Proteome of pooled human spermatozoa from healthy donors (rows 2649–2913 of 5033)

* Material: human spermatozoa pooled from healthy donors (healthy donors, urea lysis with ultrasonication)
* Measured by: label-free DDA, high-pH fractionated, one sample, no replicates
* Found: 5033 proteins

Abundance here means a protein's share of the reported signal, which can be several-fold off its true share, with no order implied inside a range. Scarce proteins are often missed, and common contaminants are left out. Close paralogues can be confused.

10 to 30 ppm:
* ABHD17C – Alpha/beta hydrolase domain-containing protein 17C
* ADAM21 – Disintegrin and metalloproteinase domain-containing protein 21
* ADAM30 – Disintegrin and metalloproteinase domain-containing protein 30
* ADCK5 – Uncharacterized aarF domain-containing protein kinase 5
* ADGB – Androglobin
* ADIRF – Adipogenesis regulatory factor
* ADSL – Adenylosuccinate lyase
* AGTRAP – Type-1 angiotensin II receptor-associated protein
* AIDA – Axin interactor, dorsalization-associated protein
* AK2 – Adenylate kinase 2, mitochondrial
* AK6 – Adenylate kinase isoenzyme 6
* AKAP10 – A-kinase anchor protein 10, mitochondrial
* AKAP13 – A-kinase anchor protein 13
* AKAP14 – A-kinase anchor protein 14
* AKTIP – AKT-interacting protein
* ALDH1A2 – Retinal dehydrogenase 2
* ALG8 – Dolichyl pyrophosphate Glc1Man9GlcNAc2 alpha-1,3-glucosyltransferase
* ALG9 – Alpha-1,2-mannosyltransferase ALG9
* AMACR – Alpha-methylacyl-CoA racemase
* ANKRD52 – Serine/threonine-protein phosphatase 6 regulatory ankyrin repeat subunit C
* ANKS1A – Ankyrin repeat and SAM domain-containing protein 1A
* ARHGEF18 – Rho guanine nucleotide exchange factor 18
* ARL4A – ADP-ribosylation factor-like protein 4A
* ARL6IP1 – ADP-ribosylation factor-like protein 6-interacting protein 1
* ATAD3A – ATPase family AAA domain-containing protein 3A
* ATE1 – Arginyl-tRNA--protein transferase 1
* ATG2A – Autophagy-related protein 2 homolog A
* ATG9A – Autophagy-related protein 9A
* ATP13A3 – Polyamine-transporting ATPase 13A3
* ATP6V1D – V-type proton ATPase subunit D
* ATRN – Attractin
* BACE2 – Beta-secretase 2
* BACH1 – Transcription regulator protein BACH1
* BAIAP2L1 – BAR/IMD domain-containing adapter protein 2-like 1
* BCAS3 – BCAS3 microtubule associated cell migration factor
* BCKDHB – 2-oxoisovalerate dehydrogenase subunit beta, mitochondrial
* BDH2 – Dehydrogenase/reductase SDR family member 6
* BRAF – Serine/threonine-protein kinase B-raf
* BROX – BRO1 domain-containing protein BROX
* C11orf68 – UPF0696 protein C11orf68
* C12orf57 – Protein C10
* C19orf18 – Uncharacterized protein C19orf18
* C9orf152 – Uncharacterized protein C9orf152
* CC2D1A – Coiled-coil and C2 domain-containing protein 1A
* CCDC90B – Coiled-coil domain-containing protein 90B, mitochondrial
* CDS2 – Phosphatidate cytidylyltransferase 2
* CEP76 – Centrosomal protein of 76 kDa
* CERS2 – Ceramide synthase 2
* CFAP107 – Cilia- and flagella-associated protein 107
* CFAP144P1 – Protein CFAP144P1
* CFAP157 – Cilia- and flagella-associated protein 157
* CFAP206 – Cilia- and flagella-associated protein 206
* CFAP36 – Cilia- and flagella-associated protein 36
* CIAPIN1 – Anamorsin
* CLCN3 – H(+)/Cl(-) exchange transporter 3
* COMMD5 – COMM domain-containing protein 5
* COPG2 – Coatomer subunit gamma-2
* CPTP – Ceramide-1-phosphate transfer protein
* CRADD – Death domain-containing protein CRADD
* CRISPLD2 – Cysteine-rich secretory protein LCCL domain-containing 2
* CRTAC1 – Cartilage acidic protein 1
* CSNK1A1 – Casein kinase I isoform alpha
* CSNK1G1/CSNK1G3 – Casein kinase I isoform gamma-1
* CT47A1 – Cancer/testis antigen 47A
* CTBP1 – C-terminal-binding protein 1
* CTSA – Lysosomal protective protein
* CYB5D1 – Cytochrome b5 domain-containing protein 1
* CYBRD1 – Plasma membrane ascorbate-dependent reductase CYBRD1
* DCAF11 – DDB1- and CUL4-associated factor 11
* DCAKD – Dephospho-CoA kinase domain-containing protein
* DCDC2C – Doublecortin domain-containing protein 2C
* DEPTOR – DEP domain-containing mTOR-interacting protein
* DNAH5 – Dynein axonemal heavy chain 5
* DOHH – Deoxyhypusine hydroxylase
* DPP8 – Dipeptidyl peptidase 8
* DUT – Deoxyuridine 5'-triphosphate nucleotidohydrolase, mitochondrial
* EFCAB14 – EF-hand calcium-binding domain-containing protein 14
* EFTUD2 – 116 kDa U5 small nuclear ribonucleoprotein component
* EHHADH – Peroxisomal bifunctional enzyme
* ELANE – Neutrophil elastase
* ELP4 – Elongator complex protein 4
* EML3 – Echinoderm microtubule-associated protein-like 3
* ENAH – Protein enabled homolog
* ENTPD5 – Nucleoside diphosphate phosphatase ENTPD5
* EPDR1 – Mammalian ependymin-related protein 1
* EVPL – Envoplakin
* FAM120B – Constitutive coactivator of peroxisome proliferator-activated receptor gamma
* FAM177A1 – Protein FAM177A1
* FAM3D – Protein FAM3D
* FAM98A – Protein FAM98A
* FBXO3 – F-box only protein 3
* FBXO6 – F-box only protein 6
* FDFT1 – Squalene synthase
* GALNT3 – Polypeptide N-acetylgalactosaminyltransferase 3
* GATD1 – Glutamine amidotransferase-like class 1 domain-containing protein 1
* GDPGP1 – GDP-D-glucose phosphorylase 1
* GHDC – GH3 domain-containing protein
* GMPS – GMP synthase [glutamine-hydrolyzing]
* GUCY1B1 – Guanylate cyclase soluble subunit beta-1
* HACE1 – E3 ubiquitin-protein ligase HACE1
* HLA-C – HLA class I histocompatibility antigen, C alpha chain
* HMGCL – Hydroxymethylglutaryl-CoA lyase, mitochondrial
* HNRNPA1/HNRNPA1L2/HNRNPA1L3 – Heterogeneous nuclear ribonucleoprotein A1
* HRAS/NRAS – GTPase HRas
* HSPA14 – Heat shock 70 kDa protein 14
* HSPBP1 – Hsp70-binding protein 1
* IBA57 – Iron-sulfur cluster assembly factor IBA57, mitochondrial
* IFT81 – Intraflagellar transport protein 81 homolog
* IRAK4 – Interleukin-1 receptor-associated kinase 4
* ISYNA1 – Inositol-3-phosphate synthase 1
* ITGA2 – Integrin alpha-2
* IZUMO1 – Izumo sperm-egg fusion protein 1
* JMJD7 – Bifunctional peptidase and (3S)-lysyl hydroxylase JMJD7
* KIF23 – Kinesin-like protein KIF23
* KIFAP3 – Kinesin-associated protein 3
* KL – Klotho
* KLK11 – Kallikrein-11
* LARS2 – Leucine--tRNA ligase, mitochondrial
* LETMD1 – LETM1 domain-containing protein 1
* LRRC40 – Leucine-rich repeat-containing protein 40
* LRRC57 – Leucine-rich repeat-containing protein 57
* LRRFIP2 – Leucine-rich repeat flightless-interacting protein 2
* LXN – Latexin
* LYN – Tyrosine-protein kinase Lyn
* MAP3K6 – Mitogen-activated protein kinase kinase kinase 6
* MAPRE3 – Microtubule-associated protein RP/EB family member 3
* MCCC1 – Methylcrotonoyl-CoA carboxylase subunit alpha, mitochondrial
* METRN – Meteorin
* MFSD6 – Major facilitator superfamily domain-containing protein 6
* MIA2 – Melanoma inhibitory activity protein 2
* MIEN1 – Migration and invasion enhancer 1
* MINDY1 – Ubiquitin carboxyl-terminal hydrolase MINDY-1
* MSMO1 – Methylsterol monooxygenase 1
* MT-ND4 – NADH-ubiquinone oxidoreductase chain 4
* MTMR2 – Phosphatidylinositol-3,5-bisphosphate 3-phosphatase MTMR2
* MYD88 – Myeloid differentiation primary response protein MyD88
* NADK2 – NAD kinase 2, mitochondrial
* NDUFA8 – NADH dehydrogenase [ubiquinone] 1 alpha subcomplex subunit 8
* NDUFS4 – NADH dehydrogenase [ubiquinone] iron-sulfur protein 4, mitochondrial
* NDUFS7 – NADH dehydrogenase [ubiquinone] iron-sulfur protein 7, mitochondrial
* NEDD8 – Ubiquitin-like protein NEDD8
* NFKBIB – NF-kappa-B inhibitor beta
* NFKBIE – NF-kappa-B inhibitor epsilon
* NISCH – Nischarin
* NMRK1 – Nicotinamide riboside kinase 1
* NUDCD2 – NudC domain-containing protein 2
* NUDT2 – Bis(5'-nucleosyl)-tetraphosphatase [asymmetrical]
* NUP133 – Nuclear pore complex protein Nup133
* NUP37 – Nucleoporin Nup37
* NUP85 – Nuclear pore complex protein Nup85
* ODC1 – Ornithine decarboxylase
* OSBPL10 – Oxysterol-binding protein-related protein 10
* OSBPL9 – Oxysterol-binding protein-related protein 9
* P3H4 – Endoplasmic reticulum protein SC65
* PAK1 – Serine/threonine-protein kinase PAK 1
* PATE3 – Prostate and testis expressed protein 3
* PCCA – Propionyl-CoA carboxylase alpha chain, mitochondrial
* PCK2 – Phosphoenolpyruvate carboxykinase [GTP], mitochondrial
* PDPR – Pyruvate dehydrogenase phosphatase regulatory subunit, mitochondrial
* PEF1 – Peflin
* PFDN2 – Prefoldin subunit 2
* PGM2 – Phosphopentomutase
* PIK3R1 – Phosphatidylinositol 3-kinase regulatory subunit alpha
* PIK3R4 – Phosphoinositide 3-kinase regulatory subunit 4
* PIN1 – Peptidyl-prolyl cis-trans isomerase NIMA-interacting 1
* PLSCR1 – Phospholipid scramblase 1
* PNKD – Probable thioesterase PNKD
* POLR2C – DNA-directed RNA polymerase II subunit RPB3
* PROCA1 – Protein PROCA1
* PRSS37 – Probable inactive serine protease 37
* PRSS55 – Serine protease 55
* PRUNE1 – Exopolyphosphatase PRUNE1
* PRXL2B – Prostamide/prostaglandin F synthase
* PSD3 – PH and SEC7 domain-containing protein 3
* PSMD9 – 26S proteasome non-ATPase regulatory subunit 9
* PSPH – Phosphoserine phosphatase
* PTEN – Phosphatidylinositol 3,4,5-trisphosphate 3-phosphatase and dual-specificity protein phosphatase PTEN
* PURB – Transcriptional regulator protein Pur-beta
* PXDN – Peroxidasin homolog
* RABGGTB – Geranylgeranyl transferase type-2 subunit beta
* RABL6 – Rab-like protein 6
* RAE1 – mRNA export factor RAE1
* RAF1 – RAF proto-oncogene serine/threonine-protein kinase
* RANBP9 – Ran-binding protein 9
* RASEF – Ras and EF-hand domain-containing protein
* RBCK1 – RanBP-type and C3HC4-type zinc finger-containing protein 1
* RIPK2 – Receptor-interacting serine/threonine-protein kinase 2
* RNF114 – E3 ubiquitin-protein ligase RNF114
* RNF139 – E3 ubiquitin-protein ligase RNF139
* RPL24 – Large ribosomal subunit protein eL24
* RPS19 – Small ribosomal subunit protein eS19
* RPS4Y1 – Small ribosomal subunit protein eS4, Y isoform 1
* RPTOR – Regulatory-associated protein of mTOR
* RSU1 – Ras suppressor protein 1
* SAR1A – Small COPII coat GTPase SAR1A
* SBF1 – Myotubularin-related protein 5
* SDR39U1 – Epimerase family protein SDR39U1
* SELENOT – Thioredoxin reductase-like selenoprotein T
* SEPTIN5 – Septin-5
* SERPINB5 – Serpin B5
* SF3B3 – Splicing factor 3B subunit 3
* SH3GL1 – Endophilin-A2
* SIDT1 – SID1 transmembrane family member 1
* SIRT5 – NAD-dependent protein deacylase sirtuin-5, mitochondrial
* SLC25A15 – Mitochondrial ornithine transporter 1
* SLC25A22 – Mitochondrial glutamate carrier 1
* SLC25A24 – Mitochondrial adenyl nucleotide antiporter SLC25A24
* SLC30A4 – Probable proton-coupled zinc antiporter SLC30A4
* SLC37A4 – Glucose-6-phosphate exchanger SLC37A4
* SLC9A9 – Sodium/hydrogen exchanger 9
* SMAD4 – Mothers against decapentaplegic homolog 4
* SMIM1 – Small integral membrane protein 1
* SOS1 – Son of sevenless homolog 1
* SPACA7 – Sperm acrosome-associated protein 7
* SPATA33 – Spermatogenesis-associated protein 33
* SPG7 – Mitochondrial inner membrane m-AAA protease component paraplegin
* SPOCK1 – Testican-1
* SPOCK3 – Testican-3
* SPTLC1 – Serine palmitoyltransferase 1
* SRPK2 – SRSF protein kinase 2
* SRSF1 – Serine/arginine-rich splicing factor 1
* STRIP1 – Striatin-interacting protein 1
* STX5 – Syntaxin-5
* STXBP1 – Syntaxin-binding protein 1
* TARBP1 – tRNA (guanosine(18)-2'-O)-methyltransferase TARBP1
* TBC1D1 – TBC1 domain family member 1
* TEX53 – Testis-expressed protein 53
* TGFBRAP1 – Transforming growth factor-beta receptor-associated protein 1
* THBS1 – Thrombospondin-1
* TIMM50 – Mitochondrial import inner membrane translocase subunit TIM50
* TLE4/TLE1 – Transducin-like enhancer protein 4
* TMC4 – Voltage-gated chloride channel TMC4
* TMCO4 – Transmembrane and coiled-coil domain-containing protein 4
* TMEM109 – Voltage-gated monoatomic cation channel TMEM109
* TMEM214 – Transmembrane protein 214
* TMEM30B – Cell cycle control protein 50B
* TMEM53 – Transmembrane protein 53
* TMEM59 – Transmembrane protein 59
* TNKS1BP1 – 182 kDa tankyrase-1-binding protein
* TPD52L2 – Tumor protein D54
* TPTE – Putative tyrosine-protein phosphatase TPTE
* TRNT1 – CCA tRNA nucleotidyltransferase 1, mitochondrial
* TRPM4 – Transient receptor potential cation channel subfamily M member 4
* TSC22D3 – TSC22 domain family protein 3
* TUBGCP3 – Gamma-tubulin complex component 3
* TXNDC12 – Thioredoxin domain-containing protein 12
* UNC119B – Protein unc-119 homolog B
* UPF2 – Regulator of nonsense transcripts 2
* URI1 – Unconventional prefoldin RPB5 interactor 1
* USP40 – Ubiquitin carboxyl-terminal hydrolase 40
* VAV2 – Guanine nucleotide exchange factor VAV2
* VILL – Villin-like protein
* VPS26C – Vacuolar protein sorting-associated protein 26C
* VPS39 – Vam6/Vps39-like protein
* VPS50 – Syndetin
* VPS51 – Vacuolar protein sorting-associated protein 51 homolog
* WASF2 – Actin-binding protein WASF2
* WDR41 – WD repeat-containing protein 41
* WDR6 – tRNA (34-2'-O)-methyltransferase regulator WDR6
* WDR91 – WD repeat-containing protein 91
* WFS1 – Wolframin
* XRCC6 – X-ray repair cross-complementing protein 6
* ZDHHC3 – Palmitoyltransferase ZDHHC3
* ZNRD2 – Protein ZNRD2
* ZSWIM8 – Zinc finger SWIM domain-containing protein 8